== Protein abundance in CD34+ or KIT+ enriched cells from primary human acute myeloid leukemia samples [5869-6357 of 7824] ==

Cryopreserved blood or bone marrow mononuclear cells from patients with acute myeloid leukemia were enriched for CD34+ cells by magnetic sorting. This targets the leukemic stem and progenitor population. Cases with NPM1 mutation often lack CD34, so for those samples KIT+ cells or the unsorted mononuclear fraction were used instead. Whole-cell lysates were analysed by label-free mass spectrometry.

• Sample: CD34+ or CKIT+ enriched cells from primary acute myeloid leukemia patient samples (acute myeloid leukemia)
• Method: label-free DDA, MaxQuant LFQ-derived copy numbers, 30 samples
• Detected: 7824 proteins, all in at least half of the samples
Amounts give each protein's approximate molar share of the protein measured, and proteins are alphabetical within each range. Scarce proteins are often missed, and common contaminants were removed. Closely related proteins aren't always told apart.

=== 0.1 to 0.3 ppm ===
Gene,Protein id,Description
AACS,Q86V21,Acetoacetyl-CoA synthetase
ABCC4,O15439,ATP-binding cassette sub-family C member 4
ABCD4,O14678,Lysosomal cobalamin transporter ABCD4
ABHD6,Q9BV23,Monoacylglycerol lipase ABHD6
ABI2,Q9NYB9,Abl interactor 2
ADARB1,P78563,Double-stranded RNA-specific editase 1
AFF1,P51825,AF4/FMR2 family member 1
AK8,Q96MA6,Adenylate kinase 8
AKAP10,O43572,"A-kinase anchor protein 10, mitochondrial"
AKAP11,Q9UKA4,A-kinase anchor protein 11
AKAP7,Q9P0M2,A-kinase anchor protein 7 isoform gamma
ALG12,Q9BV10,"Dol-P-Man:Man(7)GlcNAc(2)-PP-Dol alpha-1,6-mannosyltransferase"
ALKBH3,Q96Q83,Alpha-ketoglutarate-dependent dioxygenase alkB homolog 3
AMACR,Q9UHK6,Alpha-methylacyl-CoA racemase
AMDHD2,Q9Y303,N-acetylglucosamine-6-phosphate deacetylase
AMFR,Q9UKV5,E3 ubiquitin-protein ligase AMFR
AMT,P48728,"Aminomethyltransferase, mitochondrial"
AMZ2,Q86W34,Archaemetzincin-2
ANAPC10,Q9UM13,Anaphase-promoting complex subunit 10
ANGEL2,Q5VTE6,Protein angel homolog 2
ANKRD17,O75179,Ankyrin repeat domain-containing protein 17
ANKRD22,Q5VYY1,Ankyrin repeat domain-containing protein 22
AP4B1,Q9Y6B7,AP-4 complex subunit beta-1
AP5M1,Q9H0R1,AP-5 complex subunit mu-1
APBA1,Q02410,Amyloid-beta A4 precursor protein-binding family A member 1
APC2,O95996,Adenomatous polyposis coli protein 2
APOL3,O95236,Apolipoprotein L3
ARHGAP22,Q7Z5H3,Rho GTPase-activating protein 22
ARHGAP35,Q9NRY4,Rho GTPase-activating protein 35
ASB3,Q9Y575,Ankyrin repeat and SOCS box protein 3
ATG16L1,Q676U5,Autophagy-related protein 16-1
ATG2B,Q96BY7,Autophagy-related protein 2 homolog B
ATP11A,P98196,Phospholipid-transporting ATPase IH
ATP8B4,Q8TF62,Probable phospholipid-transporting ATPase IM
ATXN7L3,Q14CW9,Ataxin-7-like protein 3
B3GNT2,Q9NY97,"N-acetyllactosaminide beta-1,3-N-acetylglucosaminyltransferase 2"
B3GNT8,Q7Z7M8,"UDP-GlcNAc:betaGal beta-1,3-N-acetylglucosaminyltransferase 8"
BIN3,Q9NQY0,Bridging integrator 3
BLM,P54132,RecQ-like DNA helicase BLM
BLTP3B,A0JNW5,Bridge-like lipid transfer protein family member 3B
BTN3A3,O00478,Butyrophilin subfamily 3 member A3
C14orf119,Q9NWQ9,Uncharacterized protein C14orf119
C15orf39,Q6ZRI6,Uncharacterized protein C15orf39
C19orf12,Q9NSK7,Protein C19orf12
C19orf47,Q8N9M1,Uncharacterized protein C19orf47
C1GALT1C1,Q96EU7,C1GALT1-specific chaperone 1
C3,P01024,Complement C3
CABIN1,Q9Y6J0,Calcineurin-binding protein cabin-1
CACHD1,Q5VU97,VWFA and cache domain-containing protein 1
CARNMT1,Q8N4J0,Carnosine N-methyltransferase
CASC3,O15234,Protein CASC3
CBR3,O75828,Carbonyl reductase [NADPH] 3
CCDC174,Q6PII3,Coiled-coil domain-containing protein 174
CCDC28A,Q8IWP9,Coiled-coil domain-containing protein 28A
CCDC32,Q9BV29,Coiled-coil domain-containing protein 32
CCNT2,O60583,Cyclin-T2
CCPG1,Q9ULG6,Cell cycle progression protein 1
CDAN1,Q8IWY9,Codanin-1
CDC37L1,Q7L3B6,Hsp90 co-chaperone Cdc37-like 1
CDCA7L,Q96GN5,Cell division cycle-associated 7-like protein
CDCA8,Q53HL2,Borealin
CEBPE,Q15744,CCAAT/enhancer-binding protein epsilon
CENATAC,Q86UT8,Centrosomal AT-AC splicing factor
CENPP,Q6IPU0,Centromere protein P
CENPS,Q8N2Z9,Centromere protein S
CENPU,Q71F23,Centromere protein U
CEP44,Q9C0F1,Centrosomal protein of 44 kDa
CEP83,Q9Y592,Centrosomal protein of 83 kDa
CERS5,Q8N5B7,Ceramide synthase 5
CHAC2,Q8WUX2,Glutathione-specific gamma-glutamylcyclotransferase 2
CHM,P24386,Rab proteins geranylgeranyltransferase component A 1
CHPT1,Q8WUD6,Cholinephosphotransferase 1
CINP,Q9BW66,Cyclin-dependent kinase 2-interacting protein
CLASRP,Q8N2M8,CLK4-associating serine/arginine rich protein
CLDND1,Q9NY35,Claudin domain-containing protein 1
CLIC6,Q96NY7,Chloride intracellular channel protein 6
COPRS,Q9NQ92,Coordinator of PRMT5 and differentiation stimulator
COQ4,Q9Y3A0,"Ubiquinone biosynthesis protein COQ4 homolog, mitochondrial"
COX18,Q8N8Q8,"Cytochrome c oxidase assembly protein COX18, mitochondrial"
CRYBB1,P53674,Beta-crystallin B1
CTNNA2,P26232,Catenin alpha-2
CTSF,Q9UBX1,Cathepsin F
DAPK1,P53355,Death-associated protein kinase 1
DAPK3,O43293,Death-associated protein kinase 3
DDX3Y,O15523,ATP-dependent RNA helicase DDX3Y
DENND11,A4D1U4,DENN domain-containing protein 11
DENND2D,Q9H6A0,DENN domain-containing protein 2D
DEPDC5,O75140,GATOR1 complex protein DEPDC5
DESI1,Q6ICB0,Desumoylating isopeptidase 1
DHCR24,Q15392,Delta(24)-sterol reductase
DMAC2,Q9NW81,Distal membrane-arm assembly complex protein 2
DNAJA4,Q8WW22,DnaJ homolog subfamily A member 4
DNAJC16,Q9Y2G8,DnaJ homolog subfamily C member 16
DNAJC30,Q96LL9,"DnaJ homolog subfamily C member 30, mitochondrial"
DNASE1L1,P49184,Deoxyribonuclease-1-like 1
DOCK10,Q96BY6,Dedicator of cytokinesis protein 10
DOCK6,Q96HP0,Dedicator of cytokinesis protein 6
DPY19L3,Q6ZPD9,Protein C-mannosyl-transferase DPY19L3
DTD2,Q96FN9,D-aminoacyl-tRNA deacylase 2
DTWD2,Q8NBA8,tRNA-uridine aminocarboxypropyltransferase 2
DUSP1,P28562,Dual specificity protein phosphatase 1
DVL2,O14641,Segment polarity protein dishevelled homolog DVL-2
E2F5,Q15329,Transcription factor E2F5
EGFL7,Q9UHF1,Epidermal growth factor-like protein 7
EMILIN2,Q9BXX0,EMILIN-2
ENG,P17813,Endoglin
EPC1,Q9H2F5,Enhancer of polycomb homolog 1
EPHB2,P29323,Ephrin type-B receptor 2
ERF,P50548,ETS domain-containing transcription factor ERF
FADS2,O95864,Acyl-CoA 6-desaturase
FAM185A,Q8N0U4,Protein FAM185A
FAM204A,Q9H8W3,Protein FAM204A
FAM210B,Q96KR6,"Protein FAM210B, mitochondrial"
FAM3A,P98173,Protein FAM3A
FAM76A,Q8TAV0,Protein FAM76A
FAM8A1,Q9UBU6,Protein FAM8A1
FAM98C,Q17RN3,Protein FAM98C
FASTKD1,Q53R41,"FAST kinase domain-containing protein 1, mitochondrial"
FBXL6,Q8N531,F-box/LRR-repeat protein 6
FBXO28,Q9NVF7,F-box only protein 28
FBXW11,Q9UKB1,F-box/WD repeat-containing protein 11
FBXW2,Q9UKT8,F-box/WD repeat-containing protein 2
FCSK,Q8N0W3,L-fucose kinase
FERRY3,Q9NQ89,Ferry endosomal RAB5 effector complex subunit 3
FGA,P02671,Fibrinogen alpha chain
FGG,P02679,Fibrinogen gamma chain
FLT3,P36888,Receptor-type tyrosine-protein kinase FLT3
FNDC3B,Q53EP0,Fibronectin type III domain-containing protein 3B
FOXJ2,Q9P0K8,Forkhead box protein J2
FRA10AC1,Q70Z53,Protein FRA10AC1
GATAD1,Q8WUU5,GATA zinc finger domain-containing protein 1
GATM,P50440,"Glycine amidinotransferase, mitochondrial"
GBP5,Q96PP8,Guanylate-binding protein 5
GCC1,Q96CN9,GRIP and coiled-coil domain-containing protein 1
GGT1,P19440,Glutathione hydrolase 1 proenzyme
GIMAP5,Q96F15,GTPase IMAP family member 5
GIMAP8,Q8ND71,GTPase IMAP family member 8
GNAI1,P63096,Guanine nucleotide-binding protein G(i) subunit alpha-1
GNPTG,Q9UJJ9,N-acetylglucosamine-1-phosphotransferase subunit gamma
GPAT4,Q86UL3,Glycerol-3-phosphate acyltransferase 4
GPR108,Q9NPR9,Protein GPR108
GPRIN3,Q6ZVF9,G protein-regulated inducer of neurite outgrowth 3
GPS2,Q13227,G protein pathway suppressor 2
GRAMD1C,Q8IYS0,Protein Aster-C
GRK5,P34947,G protein-coupled receptor kinase 5
GSTCD,Q8NEC7,Glutathione S-transferase C-terminal domain-containing protein
GTF3C6,Q969F1,General transcription factor 3C polypeptide 6
GXYLT1,Q4G148,Glucoside xylosyltransferase 1
HAUS2,Q9NVX0,HAUS augmin-like complex subunit 2
HAUS3,Q68CZ6,HAUS augmin-like complex subunit 3
HAVCR2,Q8TDQ0,Hepatitis A virus cellular receptor 2
HDAC4,P56524,Histone deacetylase 4
HDAC5,Q9UQL6,Histone deacetylase 5
HDAC8,Q9BY41,Histone deacetylase 8
HEATR6,Q6AI08,HEAT repeat-containing protein 6
HECA,Q9UBI9,Headcase protein homolog
HKDC1,Q2TB90,Hexokinase HKDC1
HMGCS1,Q01581,"Hydroxymethylglutaryl-CoA synthase, cytoplasmic"
HOXB4,P17483,Homeobox protein Hox-B4
HPSE,Q9Y251,Heparanase
HPX,P02790,Hemopexin
HSP90AB3P,Q58FF7,Putative heat shock protein HSP 90-beta-3
HSPA1L,P34931,Heat shock 70 kDa protein 1-like
HYCC1,Q9BYI3,Hyccin
IFIT1,P09914,Antiviral innate immune response effector IFIT1
IL10RB,Q08334,Interleukin-10 receptor subunit beta
IL2RG,P31785,Cytokine receptor common subunit gamma
ILRUN,Q9H6K1,Protein ILRUN
ING4,Q9UNL4,Inhibitor of growth protein 4
INO80,Q9ULG1,Chromatin-remodeling ATPase INO80
INO80B,Q9C086,INO80 complex subunit B
INTS6L,Q5JSJ4,Integrator complex subunit 6-like
IRAK1,P51617,Interleukin-1 receptor-associated kinase 1
IREB2,P48200,Iron-responsive element-binding protein 2
IRF2,P14316,Interferon regulatory factor 2
IRF9,Q00978,Interferon regulatory factor 9
ITGA2B,P08514,Integrin alpha-IIb
ITGA6,P23229,Integrin alpha-6
ITGA9,Q13797,Integrin alpha-9
IVNS1ABP,Q9Y6Y0,Influenza virus NS1A-binding protein
JAK2,O60674,Tyrosine-protein kinase JAK2
KAT14,Q9H8E8,Cysteine-rich protein 2-binding protein
KAT2A,Q92830,Histone acetyltransferase KAT2A
KBTBD4,Q9NVX7,Kelch repeat and BTB domain-containing protein 4
KCNN4,O15554,Intermediate conductance calcium-activated potassium channel protein 4
KDM2B,Q8NHM5,Lysine-specific demethylase 2B
KDM3A,Q9Y4C1,Lysine-specific demethylase 3A
KDM4B,O94953,Lysine-specific demethylase 4B
KDM5C,P41229,Lysine-specific demethylase 5C
KIAA0513,O60268,Uncharacterized protein KIAA0513
KIF15,Q9NS87,Kinesin-like protein KIF15
KIF1B,O60333,Kinesin-like protein KIF1B
KLC2,Q9H0B6,Kinesin light chain 2
KLF3,P57682,Krueppel-like factor 3
KLHDC4,Q8TBB5,Kelch domain-containing protein 4
KMT2A,Q03164,Histone-lysine N-methyltransferase 2A
KNTC1,P50748,Kinetochore-associated protein 1
KRIT1,O00522,Krev interaction trapped protein 1
LDLRAP1,Q5SW96,Low density lipoprotein receptor adapter protein 1
LIG4,P49917,DNA ligase 4
LMBRD1,Q9NUN5,Lysosomal cobalamin transport escort protein LMBD1
LONP2,Q86WA8,"Lon protease homolog 2, peroxisomal"
LRRC14,Q15048,Leucine-rich repeat-containing protein 14
LTN1,O94822,E3 ubiquitin-protein ligase listerin
LYST,Q99698,Lysosomal-trafficking regulator
MAD2L1BP,Q15013,MAD2L1-binding protein
MAP2K5,Q13163,Dual specificity mitogen-activated protein kinase kinase 5
MAP3K5,Q99683,Mitogen-activated protein kinase kinase kinase 5
MAP3K7,O43318,Mitogen-activated protein kinase kinase kinase 7
MAP3K8,P41279,Mitogen-activated protein kinase kinase kinase 8
MAP4K5,Q9Y4K4,Mitogen-activated protein kinase kinase kinase kinase 5
MCUR1,Q96AQ8,Mitochondrial calcium uniporter regulator 1
MEIKIN,A0A087WXM9,Meiosis-specific kinetochore protein
METAP1D,Q6UB28,"Methionine aminopeptidase 1D, mitochondrial"
MGA,Q8IWI9,MAX gene-associated protein
MGRN1,O60291,E3 ubiquitin-protein ligase MGRN1
MICALL2,Q8IY33,MICAL-like protein 2
MITD1,Q8WV92,MIT domain-containing protein 1
MITF,O75030,Microphthalmia-associated transcription factor
MKLN1,Q9UL63,Muskelin
MMGT1,Q8N4V1,ER membrane protein complex subunit 5
MPP7,Q5T2T1,MAGUK p55 subfamily member 7
MPZL1,O95297,Myelin protein zero-like protein 1
MR1,Q95460,Major histocompatibility complex class I-related protein 1
MRNIP,Q6NTE8,MRN complex-interacting protein
MSL3B,P0C860,MSL complex subunit 3B
MSMO1,Q15800,Methylsterol monooxygenase 1
MSTO1,Q9BUK6,Protein misato homolog 1
MTERF3,Q96E29,"Transcription termination factor 3, mitochondrial"
MTFMT,Q96DP5,"Methionyl-tRNA formyltransferase, mitochondrial"
MTMR9,Q96QG7,Myotubularin-related protein 9
MTR,Q99707,Methionine synthase
MTRF1,O75570,"Peptide chain release factor 1, mitochondrial"
MYO1B,O43795,Unconventional myosin-Ib
NAB1,Q13506,NGFI-A-binding protein 1
NACC2,Q96BF6,Nucleus accumbens-associated protein 2
NAIP,Q13075,Baculoviral IAP repeat-containing protein 1
NCAPH2,Q6IBW4,Condensin-2 complex subunit H2
NCKIPSD,Q9NZQ3,NCK-interacting protein with SH3 domain
NCOA1,Q15788,Nuclear receptor coactivator 1
NCOA6,Q14686,Nuclear receptor coactivator 6
NDUFAF6,Q330K2,"NADH dehydrogenase (ubiquinone) complex I, assembly factor 6"
NECTIN2,Q92692,Nectin-2
NEDD4L,Q96PU5,E3 ubiquitin-protein ligase NEDD4-like
NF2,P35240,Merlin
NFATC1,O95644,"Nuclear factor of activated T-cells, cytoplasmic 1"
NFX1,Q12986,Transcriptional repressor NF-X1
NIN,Q8N4C6,Ninein
NKD1,Q969G9,Protein naked cuticle homolog 1
NPRL2,Q8WTW4,GATOR1 complex protein NPRL2
NSRP1,Q9H0G5,Nuclear speckle splicing regulatory protein 1
NSUN6,Q8TEA1,tRNA (cytosine(72)-C(5))-methyltransferase NSUN6
NT5DC2,Q9H857,5'-nucleotidase domain-containing protein 2
NTAN1,Q96AB6,Protein N-terminal asparagine amidohydrolase
NUDT6,P53370,Nucleoside diphosphate-linked moiety X motif 6
NUMBL,Q9Y6R0,Numb-like protein
OAS1,P00973,2'-5'-oligoadenylate synthase 1
OBI1,Q5W0B1,ORC ubiquitin ligase 1
OGFOD3,Q6PK18,2-oxoglutarate and iron-dependent oxygenase domain-containing protein 3
ORMDL1,Q9P0S3,ORM1-like protein 1
OTC,P00480,"Ornithine transcarbamylase, mitochondrial"
OTULINL,Q9NUU6,Inactive ubiquitin thioesterase OTULINL
P0DOX7,P0DOX7,Immunoglobulin kappa light chain
P4HTM,Q9NXG6,Transmembrane prolyl 4-hydroxylase
PACC1,Q9H813,Proton-activated chloride channel
PAGR1,Q9BTK6,PAXIP1-associated glutamate-rich protein 1
PALM,O75781,Paralemmin-1
PALS2,Q9NZW5,Protein PALS2
PAPOLG,Q9BWT3,Poly(A) polymerase gamma
PARP16,Q8N5Y8,Protein mono-ADP-ribosyltransferase PARP16
PASK,Q96RG2,PAS domain-containing serine/threonine-protein kinase
PCGF6,Q9BYE7,Polycomb group RING finger protein 6
PDSS2,Q86YH6,All trans-polyprenyl-diphosphate synthase PDSS2
PDZD8,Q8NEN9,PDZ domain-containing protein 8
PEX1,O43933,Peroxisomal ATPase PEX1
PEX6,Q13608,Peroxisomal ATPase PEX6
PGM5,Q15124,Phosphoglucomutase-like protein 5
PGS1,Q32NB8,"CDP-diacylglycerol--glycerol-3-phosphate 3-phosphatidyltransferase, mitochondrial"
PHYH,O14832,"Phytanoyl-CoA dioxygenase, peroxisomal"
PHYHD1,Q5SRE7,Phytanoyl-CoA dioxygenase domain-containing protein 1
PI4K2B,Q8TCG2,Phosphatidylinositol 4-kinase type 2-beta
PIBF1,Q8WXW3,Progesterone-induced-blocking factor 1
PIEZO1,Q92508,Piezo-type mechanosensitive ion channel component 1
PIGN,O95427,GPI ethanolamine phosphate transferase 1
PIGX,Q8TBF5,"GPI alpha-1,4-mannosyltransferase I, stabilizing subunit"
PIK3R2,O00459,Phosphatidylinositol 3-kinase regulatory subunit beta
PISD,Q9UG56,"Phosphatidylserine decarboxylase proenzyme, mitochondrial"
PITPNM1,O00562,Membrane-associated phosphatidylinositol transfer protein 1
PKN2,Q16513,Serine/threonine-protein kinase N2
PKNOX1,P55347,Homeobox protein PKNOX1
PLCH1,Q4KWH8,"1-phosphatidylinositol 4,5-bisphosphate phosphodiesterase eta-1"
PLSCR3,Q9NRY6,Phospholipid scramblase 3
PMS1,P54277,PMS1 protein homolog 1
PNPLA4,P41247,Patatin-like phospholipase domain-containing protein 4
PNPLA8,Q9NP80,Calcium-independent phospholipase A2-gamma
POLE,Q07864,DNA polymerase epsilon catalytic subunit A
POLR3GL,Q9BT43,DNA-directed RNA polymerase III subunit RPC7-like
PPP3CC,P48454,Serine/threonine-protein phosphatase 2B catalytic subunit gamma isoform
PREPL,Q4J6C6,Prolyl endopeptidase-like
PRKACG,P22612,cAMP-dependent protein kinase catalytic subunit gamma
PRKAR1B,P31321,cAMP-dependent protein kinase type I-beta regulatory subunit
PRTFDC1,Q9NRG1,Phosphoribosyltransferase domain-containing protein 1
PSAT1,Q9Y617,Phosphoserine aminotransferase
PTAR1,Q7Z6K3,Protein prenyltransferase alpha subunit repeat-containing protein 1
PTCD1,O75127,"Pentatricopeptide repeat-containing protein 1, mitochondrial"
PTK7,Q13308,Inactive tyrosine-protein kinase 7
PTPRJ,Q12913,Receptor-type tyrosine-protein phosphatase eta
PUS7L,Q9H0K6,Pseudouridylate synthase PUS7L
PWWP2B,Q6NUJ5,PWWP domain-containing protein 2B
PYGO2,Q9BRQ0,Pygopus homolog 2
QSOX2,Q6ZRP7,Sulfhydryl oxidase 2
RAB29,O14966,Ras-related protein Rab-7L1
RAB9B,Q9NP90,Ras-related protein Rab-9B
RAD51C,O43502,DNA repair protein RAD51 homolog 3
RANBP6,O60518,Ran-binding protein 6
RB1CC1,Q8TDY2,RB1-inducible coiled-coil protein 1
RBM41,Q96IZ5,RNA-binding protein 41
RBPMS,Q93062,RNA-binding protein with multiple splicing
RECQL5,O94762,ATP-dependent DNA helicase Q5
REEP3,Q6NUK4,Receptor expression-enhancing protein 3
RFX2,P48378,DNA-binding protein RFX2
RHBDD2,Q6NTF9,Rhomboid domain-containing protein 2
RHOF,Q9HBH0,Rho-related GTP-binding protein RhoF
RHOU,Q7L0Q8,Rho-related GTP-binding protein RhoU
RIC1,Q4ADV7,Guanine nucleotide exchange factor subunit RIC1
RICTOR,Q6R327,Rapamycin-insensitive companion of mTOR
RILP,Q96NA2,Rab-interacting lysosomal protein
RIPOR1,Q6ZS17,Rho family-interacting cell polarization regulator 1
RNF138,Q8WVD3,E3 ubiquitin-protein ligase RNF138
RNF167,Q9H6Y7,E3 ubiquitin-protein ligase RNF167
RNF25,Q96BH1,E3 ubiquitin-protein ligase RNF25
RNF41,Q9H4P4,E3 ubiquitin-protein ligase NRDP1
RPAP1,Q9BWH6,RNA polymerase II-associated protein 1
RPL26L1,Q9UNX3,Ribosomal protein uL24-like
RPS6KB2,Q9UBS0,Ribosomal protein S6 kinase beta-2
RSAD1,Q9HA92,"Radical S-adenosyl methionine domain-containing protein 1, mitochondrial"
RUFY3,Q7L099,Protein RUFY3
RUNX3,Q13761,Runt-related transcription factor 3
SCARB1,Q8WTV0,Scavenger receptor class B member 1
SDCCAG8,Q86SQ7,Serologically defined colon cancer antigen 8
SDF4,Q9BRK5,45 kDa calcium-binding protein
SDHAF2,Q9NX18,"Succinate dehydrogenase assembly factor 2, mitochondrial"
SELENON,Q9NZV5,Selenoprotein N
SELL,P14151,L-selectin
SENP1,Q9P0U3,Sentrin-specific protease 1
SENP6,Q9GZR1,Sentrin-specific protease 6
SENP7,Q9BQF6,Sentrin-specific protease 7
SEPTIN8,Q92599,Septin-8
SERAC1,Q96JX3,Protein SERAC1
SERGEF,Q9UGK8,Secretion-regulating guanine nucleotide exchange factor
SERPING1,P05155,Plasma protease C1 inhibitor
SESN1,Q9Y6P5,Sestrin-1
SETD2,Q9BYW2,Histone-lysine N-methyltransferase SETD2
SH3BP5L,Q7L8J4,SH3 domain-binding protein 5-like
SIGLEC5,O15389,Sialic acid-binding Ig-like lectin 5
SIK3,Q9Y2K2,Serine/threonine-protein kinase SIK3
SIL1,Q9H173,Nucleotide exchange factor SIL1
SIN3B,O75182,Paired amphipathic helix protein Sin3b
SIRT7,Q9NRC8,NAD-dependent protein deacetylase sirtuin-7
SKI,P12755,Ski oncogene
SLC12A2,P55011,Solute carrier family 12 member 2
SLC12A7,Q9Y666,Solute carrier family 12 member 7
SLC1A4,P43007,Neutral amino acid transporter A
SLC25A30,Q5SVS4,Kidney mitochondrial carrier protein 1
SLC25A44,Q96H78,Solute carrier family 25 member 44
SLC25A52,Q3SY17,Mitochondrial nicotinamide adenine dinucleotide transporter SLC25A52
SLC35A1,P78382,CMP-sialic acid transporter
SLC35A3,Q9Y2D2,UDP-N-acetylglucosamine transporter
SLC35B3,Q9H1N7,Adenosine 3'-phospho 5'-phosphosulfate transporter 2
SLC35C1,Q96A29,GDP-fucose transporter 1
SLC35F6,Q8N357,Solute carrier family 35 member F6
SLC4A2,P04920,Anion exchange protein 2
SLC66A2,Q8N2U9,Solute carrier family 66 member 2
SLC9A6,Q92581,Sodium/hydrogen exchanger 6
SMG5,Q9UPR3,Nonsense-mediated mRNA decay factor SMG5
SMG7,Q92540,Nonsense-mediated mRNA decay factor SMG7
SNRNP48,Q6IEG0,U11/U12 small nuclear ribonucleoprotein 48 kDa protein
SNX29,Q8TEQ0,Sorting nexin-29
SOCS2,O14508,Suppressor of cytokine signaling 2
SP2,Q02086,Transcription factor Sp2
SPIRE1,Q08AE8,Protein spire homolog 1
SPTB,P11277,"Spectrin beta chain, erythrocytic"
SPTY2D1,Q68D10,Protein SPT2 homolog
SSBP4,Q9BWG4,Single-stranded DNA-binding protein 4
STK11,Q15831,Serine/threonine-protein kinase STK11
STK32C,Q86UX6,Serine/threonine-protein kinase 32C
STN1,Q9H668,CST complex subunit STN1
STON2,Q8WXE9,Stonin-2
SUN1,O94901,SUN domain-containing protein 1
SUPT20H,Q8NEM7,Transcription factor SPT20 homolog
SUPT3H,O75486,Transcription initiation protein SPT3 homolog
SYNJ1,O43426,Synaptojanin-1
SYTL4,Q96C24,Synaptotagmin-like protein 4
SYVN1,Q86TM6,E3 ubiquitin-protein ligase synoviolin
TADA2B,Q86TJ2,Transcriptional adapter 2-beta
TAF1,P21675,Transcription initiation factor TFIID subunit 1
TAF3,Q5VWG9,Transcription initiation factor TFIID subunit 3
TAFAZZIN,Q16635,Tafazzin
TASP1,Q9H6P5,Threonine aspartase 1
TAX1BP1,Q86VP1,Tax1-binding protein 1
TBC1D22B,Q9NU19,TBC1 domain family member 22B
TCEANC2,Q96MN5,Transcription elongation factor A N-terminal and central domain-containing protein 2
TCF3,P15923,Transcription factor E2-alpha
TDRD3,Q9H7E2,Tudor domain-containing protein 3
TDRD5,Q8NAT2,Tudor domain-containing protein 5
TDRD7,Q8NHU6,Tudor domain-containing protein 7
TEP1,Q99973,Telomerase protein component 1
TEPSIN,Q96N21,AP-4 complex accessory subunit Tepsin
TGS1,Q96RS0,Trimethylguanosine synthase
THADA,Q6YHU6,tRNA (32-2'-O)-methyltransferase regulator THADA
THUMPD2,Q9BTF0,U6 snRNA (guanine-N(2))-methyltransferase THUMPD2
TIPIN,Q9BVW5,TIMELESS-interacting protein
TLN2,Q9Y4G6,Talin-2
TMEM115,Q12893,Transmembrane protein 115
TMEM126B,Q8IUX1,"Complex I assembly factor TMEM126B, mitochondrial"
TMEM147,Q9BVK8,BOS complex subunit TMEM147
TMEM177,Q53S58,Transmembrane protein 177
TMEM208,Q9BTX3,Transmembrane protein 208
TMEM259,Q4ZIN3,Membralin
TNFSF12/TNFSF13,O43508,Tumor necrosis factor ligand superfamily member 12
TNKS1BP1,Q9C0C2,182 kDa tankyrase-1-binding protein
TONSL,Q96HA7,Tonsoku-like protein
TOP1MT,Q969P6,"DNA topoisomerase I, mitochondrial"
TOP3A,Q13472,DNA topoisomerase 3-alpha
TPM2,P07951,Tropomyosin beta chain
TPRG1L,Q5T0D9,Tumor protein p63-regulated gene 1-like protein
TRAF3,Q13114,TNF receptor-associated factor 3
TRIM5,Q9C035,Tripartite motif-containing protein 5
TRIM58,Q8NG06,E3 ubiquitin-protein ligase TRIM58
TRMT10A,Q8TBZ6,tRNA methyltransferase 10 homolog A
TRMT11,Q7Z4G4,tRNA (guanine(10)-N(2))-methyltransferase TRMT11
TRMU,O75648,Mitochondrial tRNA-specific 2-thiouridylase 1
TSC1,Q92574,Hamartin
TSPAN14,Q8NG11,Tetraspanin-14
TSPAN31,Q12999,Tetraspanin-31
TTI1,O43156,TELO2-interacting protein 1 homolog
TTI2,Q6NXR4,TELO2-interacting protein 2
TTPAL,Q9BTX7,Alpha-tocopherol transfer protein-like
TUT1,Q9H6E5,Speckle targeted PIP5K1A-regulated poly(A) polymerase
TYK2,P29597,Non-receptor tyrosine-protein kinase TYK2
UAP1,Q16222,UDP-N-acetylhexosamine pyrophosphorylase
UBASH3A,P57075,Ubiquitin-associated and SH3 domain-containing protein A
UBN1,Q9NPG3,Ubinuclein-1
UCKL1,Q9NWZ5,Uridine-cytidine kinase-like 1
UPF3A,Q9H1J1,Regulator of nonsense transcripts 3A
USP13,Q92995,Ubiquitin carboxyl-terminal hydrolase 13
USP16,Q9Y5T5,Ubiquitin carboxyl-terminal hydrolase 16
USP22,Q9UPT9,Ubiquitin carboxyl-terminal hydrolase 22
USP28,Q96RU2,Ubiquitin carboxyl-terminal hydrolase 28
USP34,Q70CQ2,Ubiquitin carboxyl-terminal hydrolase 34
VAV2,P52735,Guanine nucleotide exchange factor VAV2
VPS13A,Q96RL7,Intermembrane lipid transfer protein VPS13A
WASH6P,Q9NQA3,WAS protein family homolog 6
WASHC2C,Q9Y4E1,WASH complex subunit 2C
WDR45B,Q5MNZ6,WD repeat domain phosphoinositide-interacting protein 3
WDR6,Q9NNW5,tRNA (34-2'-O)-methyltransferase regulator WDR6
WDTC1,Q8N5D0,WD and tetratricopeptide repeats protein 1
WEE1,P30291,Wee1-like protein kinase
WHR1,P49842,Winged helix repair factor 1
WRAP73,Q9P2S5,WD repeat-containing protein WRAP73
WRN,Q14191,Bifunctional 3'-5' exonuclease/ATP-dependent helicase WRN
WWOX,Q9NZC7,WW domain-containing oxidoreductase
WWP2,O00308,NEDD4-like E3 ubiquitin-protein ligase WWP2
YIPF6,Q96EC8,Protein YIPF6
YJU2B,P13994,Probable splicing factor YJU2B
YOD1,Q5VVQ6,Ubiquitin thioesterase OTU1
ZBTB11,O95625,Zinc finger and BTB domain-containing protein 11
ZBTB14,O43829,Zinc finger and BTB domain-containing protein 14
ZBTB16,Q05516,Zinc finger and BTB domain-containing protein 16
ZBTB2,Q8N680,Zinc finger and BTB domain-containing protein 2
ZBTB21,Q9ULJ3,Zinc finger and BTB domain-containing protein 21
ZBTB33,Q86T24,Transcriptional regulator Kaiso
ZBTB40,Q9NUA8,Zinc finger and BTB domain-containing protein 40
ZC3H8,Q8N5P1,Zinc finger CCCH domain-containing protein 8
ZDHHC20,Q5W0Z9,Palmitoyltransferase ZDHHC20
ZDHHC5,Q9C0B5,Palmitoyltransferase ZDHHC5
ZDHHC6,Q9H6R6,Palmitoyltransferase ZDHHC6
ZFAND3,Q9H8U3,AN1-type zinc finger protein 3
ZNF146,Q15072,Zinc finger protein OZF
ZNF268,Q14587,Zinc finger protein 268
ZNF276,Q8N554,Zinc finger protein 276
ZNF280D,Q6N043,Zinc finger protein 280D
ZNF316,A6NFI3,Zinc finger protein 316
ZNF418,Q8TF45,Zinc finger protein 418
ZNF451,Q9Y4E5,E3 SUMO-protein ligase ZNF451
ZNF581,Q9P0T4,Zinc finger protein 581
ZNF644,Q9H582,Zinc finger protein 644
ZNF654,Q8IZM8,Zinc finger protein 654
ZNHIT6,Q9NWK9,Box C/D snoRNA protein 1